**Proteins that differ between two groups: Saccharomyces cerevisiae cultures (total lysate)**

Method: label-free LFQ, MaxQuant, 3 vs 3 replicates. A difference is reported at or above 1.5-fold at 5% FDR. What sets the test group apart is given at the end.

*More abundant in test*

| Gene name | Accession | Factor | Replicates agreeing | q |
| --- | --- | --- | --- | --- |
| HBT1 | Q07653 | 140-fold | 2/2 | 0.007 |
| SSA4 | P22202 | 38-fold | 3/3 | 0.0002 |
| SSA3 | P09435 | 34-fold | 3/3 | 0.05 |
| IES3 | Q12345 | 30-fold | 2/2 | 0.02 |
| UBC13 | P52490 | 16-fold | 3/3 | 0.03 |
| CTT1 | P06115 | 14-fold | 3/3 | 0.002 |
| COX13 | P32799 | 12-fold | 2/2 | 0.02 |
| MIC26 | P50087 | 11-fold | 3/3 | 0.02 |
| APJ1 | P53940 | 11-fold | 3/3 | 0.01 |
| RPL28 | P02406 | 10-fold | 3/3 | 0.02 |
| SEC72 | P39742 | 9.7-fold | 2/2 | 0.01 |
| MBF1 | O14467 | 9.6-fold | 3/3 | 0.02 |
| RTC3 | P38804 | 7.2-fold | 3/3 | 0.0004 |
| ALD3 | P54114 | 7.1-fold | 3/3 | 0.01 |
| HSP10 | P38910 | 6.8-fold | 3/3 | 0.003 |
| YNL194C | P40169 | 6.6-fold | 3/3 | 0.02 |
| EGD2 | P38879 | 6.5-fold | 3/3 | 0.04 |
| YGR250C | P53316 | 6.4-fold | 3/3 | 0.04 |
| CIT2 | P08679 | 6.4-fold | 3/3 | 0.01 |
| GIM4 | P40005 | 6.3-fold | 2/2 | 0.05 |
| GPA2 | P10823 | 6.3-fold | 3/3 | 0.007 |
| HSP78 | P33416 | 5.9-fold | 3/3 | 3e-05 |
| HSP104 | P31539 | 5.8-fold | 3/3 | 3e-05 |
| TSL1 | P38427 | 5.3-fold | 3/3 | 0.01 |
| ESS1 | P22696 | 5.2-fold | 3/3 | 0.01 |
| HSP82 | P02829 | 4.8-fold | 3/3 | 0.002 |
| TFS1 | P14306 | 4.6-fold | 3/3 | 0.02 |
| HSP42 | Q12329 | 4.5-fold | 3/3 | 0.004 |
| YGL082W | P53155 | 4.5-fold | 3/3 | 0.005 |
| ECM15 | P35195 | 4.4-fold | 3/3 | 0.04 |
| CDC23 | P16522 | 4.1-fold | 3/3 | 0.04 |
| FAA2 | P39518 | 3.8-fold | 3/3 | 0.01 |
| VPS27 | P40343 | 3.6-fold | 3/3 | 0.03 |
| HSP26 | P15992 | 3.6-fold | 3/3 | 0.002 |
| PGM2 | P37012 | 3.6-fold | 3/3 | 0.03 |
| GCY1 | P14065 | 3.6-fold | 3/3 | 0.05 |
| PRB1 | P09232 | 3.5-fold | 3/3 | 0.008 |
| NAB2 | P32505 | 3.5-fold | 3/3 | 0.02 |
| SOL4 | P53315 | 3.5-fold | 3/3 | 0.04 |
| GRE3 | P38715 | 3.2-fold | 3/3 | 0.01 |
| YBR056W | P38081 | 3.1-fold | 3/3 | 0.01 |
| CDC11 | P32458 | 3.1-fold | 3/3 | 0.03 |
| NTH1 | P32356 | 3-fold | 3/3 | 0.02 |
| YPT31 | P38555 | 3-fold | 3/3 | 0.04 |
| FES1 | P38260 | 2.9-fold | 3/3 | 0.02 |
| ARO10 | Q06408 | 2.7-fold | 3/3 | 0.03 |
| ERO1 | Q03103 | 2.7-fold | 3/3 | 0.02 |
| HXK1 | P04806 | 2.6-fold | 3/3 | 0.002 |
| RCN2 | Q12044 | 2.6-fold | 3/3 | 0.04 |
| TPS1 | Q00764 | 2.6-fold | 3/3 | 0.02 |
| RPL30 | P14120 | 2.6-fold | 3/3 | 0.01 |
| HCH1 | P53834 | 2.4-fold | 3/3 | 0.01 |
| PNC1 | P53184 | 2.4-fold | 3/3 | 0.007 |
| DCS2 | Q12123 | 2.3-fold | 3/3 | 0.05 |
| OM45 | P16547 | 2.3-fold | 3/3 | 0.03 |
| CPR6 | P53691 | 2.3-fold | 3/3 | 0.01 |
| SSA1 | P10591 | 2.3-fold | 3/3 | 0.002 |
| QCR7 | P00128 | 2.3-fold | 3/3 | 0.05 |
| NET1 | P47035 | 2.3-fold | 3/3 | 0.04 |
| TPS2 | P31688 | 2.3-fold | 3/3 | 0.02 |
| STI1 | P15705 | 2.1-fold | 3/3 | 0.02 |
| SIS1 | P25294 | 2.1-fold | 3/3 | 0.01 |
| YLR225C | Q05948 | 2.1-fold | 3/3 | 0.05 |
| DEF1 | P35732 | 2.1-fold | 3/3 | 0.02 |
| AIM17 | P23180 | 2-fold | 3/3 | 0.04 |
| ARO9 | P38840 | 2-fold | 3/3 | 0.02 |
| GSY2 | P27472 | 2-fold | 3/3 | 0.04 |
| VPS13 | Q07878 | 1.9-fold | 3/3 | 0.05 |
| KAR2 | P16474 | 1.9-fold | 3/3 | 0.006 |
| HSP60 | P19882 | 1.8-fold | 3/3 | 0.02 |
| NSP1 | P14907 | 1.8-fold | 3/3 | 0.03 |
| SDS24 | P38314 | 1.7-fold | 3/3 | 0.05 |
| GGA2 | P38817 | 1.7-fold | 3/3 | 0.05 |
| TUF1 | P02992 | 1.7-fold | 3/3 | 0.02 |
| POR1 | P04840 | 1.7-fold | 3/3 | 0.05 |
| CAJ1 | P39101 | 1.7-fold | 3/3 | 0.05 |
| GLN4 | P13188 | 1.6-fold | 3/3 | 0.05 |
| GPD1 | Q00055 | 1.6-fold | 3/3 | 0.03 |
| GPP1 | P41277 | 1.6-fold | 3/3 | 0.05 |
| BMH1 | P29311 | 1.6-fold | 3/3 | 0.05 |
| REP2 | P03872 | 1.6-fold | 3/3 | 0.05 |

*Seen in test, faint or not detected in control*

| Gene name | Accession | Replicates detected |
| --- | --- | --- |
| FMP45 | Q07651 | 3/3 |
| TMA10 | Q06177 | 3/3 |
| RSE1 | Q04693 | 3/3 |
| UTR2 | P32623 | 3/3 |
| OST6 | Q03723 | 3/3 |
| VTI1 | Q04338 | 3/3 |
| IRC5 | P43610 | 3/3 |
| FIS1 | P40515 | 3/3 |
| YLR361C-A | Q3E795 | 3/3 |
| CTK1 | Q03957 | 3/3 |
| IGD1 | P43598 | 3/3 |
| MUK1 | Q02866 | 3/3 |
| BDH2 | P39713 | 3/3 |
| AIM7 | Q12156 | 3/3 |
| MGL2 | Q03649 | 3/3 |

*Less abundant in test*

| Gene name | Accession | Factor | Replicates agreeing | q |
| --- | --- | --- | --- | --- |
| CCW12 | Q12127 | 4-fold | 3/3 | 0.03 |
| SPC2 | Q04969 | 3.5-fold | 3/3 | 0.01 |
| MRPL3 | P36516 | 3.5-fold | 3/3 | 0.01 |
| SSH1 | P38353 | 3.3-fold | 3/3 | 0.05 |
| RSC3 | Q06639 | 2.9-fold | 3/3 | 0.04 |
| ALG2 | P43636 | 2.9-fold | 3/3 | 0.02 |
| RPS26B/RPS26A | P39939 | 2.9-fold | 3/3 | 0.04 |
| FET4 | P40988 | 2.8-fold | 3/3 | 0.05 |
| ERG3 | P32353 | 2.3-fold | 3/3 | 0.04 |
| VMA3 | P25515 | 2.3-fold | 3/3 | 0.04 |
| FKS1 | P38631 | 2-fold | 3/3 | 0.01 |
| RNA14 | P25298 | 1.9-fold | 3/3 | 0.05 |
| MDM20 | Q12387 | 1.9-fold | 3/3 | 0.01 |
| HMT1 | P38074 | 1.9-fold | 3/3 | 0.04 |
| TOM20 | P35180 | 1.8-fold | 3/3 | 0.05 |
| SST2 | P11972 | 1.8-fold | 3/3 | 0.05 |
| RPL35B/RPL35A | P0CX85 | 1.8-fold | 3/3 | 0.02 |
| EXG1 | P23776 | 1.7-fold | 3/3 | 0.05 |
| NUP145 | P49687 | 1.7-fold | 3/3 | 0.05 |
| CCT6 | P39079 | 1.6-fold | 3/3 | 0.04 |
| RPS21A | P0C0V8 | 1.6-fold | 3/3 | 0.05 |

What differed: 42 °C for 30 min vs 25 °C. Yeast growing at 25 °C was shifted to 42 °C for 30 minutes, a stronger but non-lethal heat stress, and whole-cell lysates were compared with cells kept at 25 °C. This stress strongly activates Hsf1 and Msn2/Msn4 targets and causes some proteins to misfold and aggregate.

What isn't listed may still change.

Inducible Hsp70s (SSA4, SSA3), Hsp104, Hsp78, Hsp82, Hsp42 and mitochondrial Hsp10 rise, as do catalase T and the trehalose regulator TSL1. Very large folds for small or low-abundance proteins such as HBT1 and IES3 should be read with caution. Decreases include secretory-pathway components such as SSH1, SPC2 and ALG2, as well as the cell-wall protein CCW12.